## trpC, Indole-3-glycerol phosphate synthase, Mycobacterium tuberculosis [P9WFX7]

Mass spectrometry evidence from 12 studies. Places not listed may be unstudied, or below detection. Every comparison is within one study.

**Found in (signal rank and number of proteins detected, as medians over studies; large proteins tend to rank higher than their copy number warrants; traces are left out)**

- cultured cells  #240 of 2000 (11 studies, middle half 200 to 410)

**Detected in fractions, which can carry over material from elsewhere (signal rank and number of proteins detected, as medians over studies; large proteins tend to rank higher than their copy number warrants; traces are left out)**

- cultured cells, culture medium  #100 of 730 (1 study)

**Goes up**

- culture filtrate of Mycobacterium tuberculosis clinical isolate S169 cultures | acid stress pH 4.5 vs pH 6.5 | 4.2-fold (n=3)